PC 48:4

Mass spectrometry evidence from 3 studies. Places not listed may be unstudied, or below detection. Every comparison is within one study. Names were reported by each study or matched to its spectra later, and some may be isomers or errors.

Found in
- GSC 8-11 cells (Homo sapiens)	1 study
- umbilical vein endothelial cells (Homo sapiens)	1 study
- ARPE-19 cells (Homo sapiens)	1 study
- foreskin fibroblasts (Human betaherpesvirus 5)	1 study
- umbilical vein endothelial cells (Human betaherpesvirus 5)	1 study
- ARPE-19 cells (Human betaherpesvirus 5)	1 study
- MRC-5 cells (Human betaherpesvirus 5)	1 study
- MRC-9 cells (Human betaherpesvirus 5)	1 study
- sciatic nerve (Mus musculus)	1 study

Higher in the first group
- HCMV infection vs mock infection, 48 h post-infection, in human foreskin fibroblast (HFF) cells grown to confluence and serum-starved: 8.9-fold (n=3)
- HCMV infection vs mock infection, 72 h post-infection, in human foreskin fibroblast (HFF) cells grown to confluence and serum-starved: 9.3-fold (n=3)
- HCMV infection vs mock infection, 96 h post-infection, in human foreskin fibroblast (HFF) cells grown to confluence and serum-starved: 7.4-fold (n=3)
- HCMV infection vs mock infection, 120 h post-infection, in human foreskin fibroblast (HFF) cells grown to confluence and serum-starved: 8.9-fold (n=3)
- HCMV infection (72 h) vs mock infection, in human foreskin fibroblasts (HFF), confluent and serum-starved: 16-fold (n=10)